**Os02g0638300 protein (Os02g0638300) in Oryza sativa**

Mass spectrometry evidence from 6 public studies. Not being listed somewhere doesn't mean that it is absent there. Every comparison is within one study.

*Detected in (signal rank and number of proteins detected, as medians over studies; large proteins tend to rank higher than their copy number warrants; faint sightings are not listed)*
- leaf — #960 of 6800 (4 studies, 370 to 1400)
- seedling — #1600 of 4200 (1 study)
- shoot — #1900 of 4300 (1 study)
- shoot (Oryza sativa with Rhizoctonia solani) — #2100 of 4300 (1 study)